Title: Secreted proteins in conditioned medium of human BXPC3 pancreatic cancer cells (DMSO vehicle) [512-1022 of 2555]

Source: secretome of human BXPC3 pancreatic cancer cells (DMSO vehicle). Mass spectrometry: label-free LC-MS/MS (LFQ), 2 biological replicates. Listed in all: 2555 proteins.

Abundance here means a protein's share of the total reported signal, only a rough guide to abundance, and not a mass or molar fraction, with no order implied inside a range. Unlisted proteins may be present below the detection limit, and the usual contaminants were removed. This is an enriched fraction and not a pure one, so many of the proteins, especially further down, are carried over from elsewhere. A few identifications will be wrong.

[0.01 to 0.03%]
• AARS1
• ACAA2
• ACAT2
• ACIN1
• ACLY
• ADA
• ADIRF
• ADPRS
• AHSA1
• ALDOC
• AMIGO2
• ANP32B
• ANXA5
• API5
• AREG
• ARGLU1
• ARPC1B
• ARPC3
• ARPC4
• ARPC5
• ATP6V1A
• ATP6V1B2
• ATRN
• B4GALT5
• BAG3
• BUB3
• CACYBP
• CADM4
• CAPN2
• CAPNS1
• CAPZA2
• CAT
• CAV1
• CBR1
• CBX5
• CCAR2
• CCN1
• CCT7
• CD63
• CDH6
• CDV3
• CEACAM6
• CHMP4B
• CKMT1A
• CLIC4
• CNN2
• CNTN1
• COL1A2
• COPA
• COPE
• COPG1
• COPS4
• CORO1A
• CORO1C
• COX5A
• CS
• CSTB
• CTNNA1
• CTNND1
• CTSC
• CTSS
• CYB5A
• CZIB
• DBI
• DBNL
• DCPS
• DCTN2
• DCTPP1
• DDAH2
• DDR1
• DDX1
• DDX17
• DDX5
• DHX9
• DLST
• DNAJC8
• DPP7
• DYNC1I2
• ECHS1
• ECI1
• EEF1B2
• EFNB2
• EIF2S1
• EIF3C/EIF3CL
• EIF3D
• EIF3F
• EIF3G
• EIF3H
• EIF3J
• EIF3L
• EIF4A3
• EIF4H
• ELAVL1
• EP300/CREBBP
• EPPK1
• EPRS1
• ERAP1
• ERO1A
• ESD
• ETHE1
• EVPL
• FAH
• FDX1
• FKBP9
• FTH1
• FUCA1
• FURIN
• FZD6
• G3BP2
• GALNT5
• GARS1
• GART
• GATD3
• GLA
• GLG1
• GLOD4
• GLUD1/GLUD2
• GNB1
• GNPTG
• GRB2
• GRWD1
• H1-5
• H2BC13/H2BC14/H2BC15/…
• HADH
• HINT1
• HINT2
• HK1
• HLA-A
• HMGB2
• HNRNPA0
• HNRNPDL
• HNRNPH1
• HNRNPH3
• HNRNPUL1
• HNRNPUL2
• HTATSF1
• ILF2
• ILF3
• IPO7
• ISG15
• ITGB1
• JUP
• KARS1
• KHDRBS1
• KHSRP
• KPNA4
• LACTB2
• LAD1
• LASP1
• LDLR
• LFNG
• LIMA1
• LMO7
• LOXL4
• LRP11
• LRRFIP1
• LTA4H
• LTBP1
• LTBP2
• LTBP3
• LUC7L2/FMC1
• LUZP2
• MAP4
• MARCKS
• MCM6
• MMP28
• MMP9
• MPRIP
• MTHFD1
• MYCBP
• NDUFAB1
• NECTIN4
• NEU1
• NIBAN2
• NIT2
• NRP1
• NRP2
• NUCB2
• NUDT21
• NUP50
• NUTF2
• OLFML2A
• PAFAH1B2
• PAM
• PAPLN
• PBDC1
• PCDH7
• PCMT1
• PDCD5
• PDLIM5
• PDXK
• PFDN1
• PFDN2
• PFDN5
• PFDN6
• PGLS
• PGM2
• PITHD1
• PLIN3
• PLOD1
• PLOD3
• PLPBP
• PLTP
• PLXNB2
• PML
• PODXL
• PPA2
• PPIF
• PPP1CA
• PPP1R12A
• PPP1R13L
• PPP1R7
• PPT1
• PRDX4
• PRSS22
• PRSS8
• PSAT1
• PSMB5
• PSMC2
• PSMC3
• PSMD13
• PSMD2
• PSME2
• PSPC1
• PTBP1
• PTGES3
• PTPN1
• PTPRU
• PUF60
• PYGB
• QARS1
• QSOX2
• RAB1A
• RABEP1
• RACK1
• RALY
• RANGAP1
• RBM3
• RNH1
• RPL10A
• RPRD1B
• RPS18
• RPS3
• RTN4
• RUVBL1
• S100A9
• SAFB
• SDHA
• SEMA3A
• SEMA3B
• SEPTIN11
• SEPTIN9
• SERPINB1
• SERPINB13
• SERPINB6
• SERPINB9
• SERPINE2
• SF3A3
• SF3B2
• SF3B5
• SH3BGRL
• SHISA5
• SLC38A10
• SLK
• SNCG
• SNRPA
• SOD1
• SORD
• SPARC
• SRRM2
• SRRT
• SRSF3
• SRSF7
• ST13/ST13P5/ST13P4
• STAM2
• STRAP
• STX12
• SUB1
• SULF2
• SUMF2
• SUMO1
• SUMO2
• SUPT16H
• TACC2
• TBCA
• TBCB
• TBL1XR1
• TES
• TFPI
• TFRC
• TGOLN2
• TMEM109
• TMPO
• TMSB10
• TNKS1BP1
• TPD52L2
• TRIP10
• TSNAX
• TSPAN3
• TUBA4A
• TWF1
• TXNL1
• U2AF2
• UBA1
• UBE2H
• UBE2V2
• USP5
• VAPA
• VAPB
• VASN
• VWA1
• YAP1
• ZNF185
• ZYX

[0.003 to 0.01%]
• ABHD14B
• ACO1
• ACO2
• ACTR2
• ADAM15
• ADAM17
• ADGRG1
• ADK
• AGL
• AK3
• AKR1C3
• ANXA3
• ANXA8/ANXA8L1
• AP2B1
• APEX1
• ASAH1
• ATP5F1D
• ATXN2L
• BABAM1
• BCAP31
• BCAT2
• BCLAF1
• BPNT1
• C1RL
• CALD1
• CAND1
• CBFB
• CBR3
• CBX1
• CD46
• CD58
• CDH11
• CEACAM1
• CELSR2
• CHORDC1
• CNOT9
• COPS6
• CPOX
• CPSF6
• CSDE1
• CST2
• CYCS
• DCBLD2
• DEK
• DPY30
• DSTN
• DYNC1H1
• EFNA5
• EIF2S3/EIF2S3B
• EIF3B
• EIF5B
• EMD
• ERAP2
• ETFB
• FEN1
• FHL2
• FKBP1A
• FNTA
• FUCA2
• GALNS
• GALNT1
• GALNT12
• GALNT7
• GCLC
• GLRX3
• GMPS
• GOLGA4
• GSPT1/GSPT2
• GYG1
• HAGH
• HAPLN3
• HDAC1/HDAC2
• HDLBP
• HEXIM1
• HMGB3
• HSPA13
• IL18
• IL1RN
• IMPA1
• IMPDH2
• KIF5B
• LAP3
• LRRC47
• LYPLA1
• LZIC
• MACF1
• MAD1L1
• MAN2B1
• MAPRE1
• MAT2A
• MCM4
• MIX23
• MMP10
• MMP14
• MRPL12
• MTPN
• MYG1
• NAP1L1
• NAPRT
• NQO2
• NRDC
• OLA1
• OSTF1
• P3H1
• PACSIN2
• PAFAH1B1
• PAXX
• PCBP1
• PCDHGC3
• PDCD6
• PFDN4
• PHF5A
• PLBD2
• PLEKHA5
• PNPO
• POR
• PPIH
• PPM1G
• PPP4R3A
• PRKAR2A
• PRKDC
• PSMC4
• PSMD10
• PSMD11
• PSMD9
• PTPA
• PYCARD
• RAB14
• RAD23A
• RAI14
• RANBP3
• RARS1
• RBBP4
• RBM10
• RBM8A
• RCC1
• RDX
• RIF1
• RNF40
• RNPEP
• RO60
• RPL12
• RPS19
• RPS25
• RPS3A
• RPS9
• RTRAF
• SCFD1
• SCP2
• SDCBP
• SEC16A
• SEC31A
• SEPHS1
• SEPTIN8
• SF1
• SKP1
• SLC39A10
• SLC3A2
• SLITRK6
• SMARCE1
• SMC3
• SMS
• SNRPD3
• SNRPF
• SNX12
• SRI
• SRM
• SRSF10
• SSRP1
• STOM
• SUCLG2
• SUMO3
• SUPT5H
• TAF15
• TCEA1
• TGFB1
• THOP1
• THRAP3
• TJP1
• TP53I3
• TPP2
• TSKU
• TUBB/TUBB2B/TUBB2A
• TXLNA
• UBE2K
• UBE2L3
• UBQLN1
• UGP2
• USO1
• USP14
• VPS35
• VSTM2L
• WDR12
• XPO1
• YARS1
• YBX3
• ZC3H4